Prostaglandin F2 receptor inhibitor (PTGFRN), Sus scrofa

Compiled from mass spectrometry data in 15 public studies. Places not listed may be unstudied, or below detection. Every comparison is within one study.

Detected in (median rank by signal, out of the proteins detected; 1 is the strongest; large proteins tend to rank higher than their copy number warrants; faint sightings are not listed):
• anterior pituitary cells; rank 600 of 6400 (1 study)
• endometrium; rank 770 of 5100 (1 study)
• granulosa cells; rank 780 of 3700 (2 studies, 740 to 810)
• pancreatic ductal organoids; rank 1500 of 8300 (1 study)
• caudate nucleus; rank 1300 of 5100 (1 study)
• left atrium; rank 1500 of 5200 (1 study)
• breast; rank 1100 of 2200 (1 study)
• longissimus dorsi muscle; rank 1900 of 5100 (1 study)
• cecum; rank 1600 of 3500 (1 study)
• right atrium; rank 2000 of 5200 (1 study)
• proximal colon; rank 1700 of 3500 (1 study)
• left ventricle; rank 2200 of 5000 (1 study)
• right ventricle; rank 2400 of 5000 (1 study)
• ileum; rank 2000 of 3300 (1 study)
• lung; rank 2400 of 4600 (1 study)
• cerebral cortex; rank 2600 of 4600 (1 study)
• lung; rank 3200 of 6100 (1 study)
• liver; rank 3400 of 5600 (1 study)
• pancreas; rank 4500 of 6900 (1 study)

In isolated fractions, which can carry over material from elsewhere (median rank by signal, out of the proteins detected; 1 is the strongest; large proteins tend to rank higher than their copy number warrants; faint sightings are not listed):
• gastric parietal cells, stimulation-associated vesicles; rank 220 of 2400 (1 study)
• gastric parietal cells, tubulovesicles; rank 230 of 2400 (1 study)

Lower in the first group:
• 6 months vs 0 months old, small-body Lijiang pigs — longissimus dorsi muscle of small-body Lijiang pigs — 2x (n=3)